**beta-Alanyl-lysine**

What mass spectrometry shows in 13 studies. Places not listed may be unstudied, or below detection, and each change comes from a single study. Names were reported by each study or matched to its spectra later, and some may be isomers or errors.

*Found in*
gastrocnemius muscle (Mus musculus)  3 studies
liver (Mus musculus)  2 studies
whole animal (Caenorhabditis elegans)  1 study
cerebellum (Homo sapiens)  1 study
inferior temporal gyrus (Homo sapiens)  1 study
HEK293 cells (Homo sapiens)  1 study
IMR-90 cells (Homo sapiens)  1 study
small intestine contents (Mus musculus)  1 study
blood plasma (Mus musculus)  1 study
cecal contents (Mus musculus)  1 study
cultured cells (Porphyromonas gingivalis)  1 study

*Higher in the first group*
cecal contents of mice | 4 °C vs 22 °C ambient temperature for 7 days | 1.9-fold (n=10)
Porphyromonas gingivalis ATCC 33277 cells grown in TSB | curcumin vs untreated, 24 h anaerobic growth in TSB | 3.7-fold (n=3)

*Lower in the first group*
gastrocnemius muscle of male C57BL/6J mice | aged (28 months) vs young (8 weeks) | 1.6-fold (n=5)
gastrocnemius muscle of 11-week-old male C57BL/6J mice | 7 days hindlimb immobilization vs control | 1.8-fold (n=4)
gastrocnemius muscle of 11-week-old male C57BL/6J mice | FoxO1 transgenic vs wild type | 2.1-fold (n=4)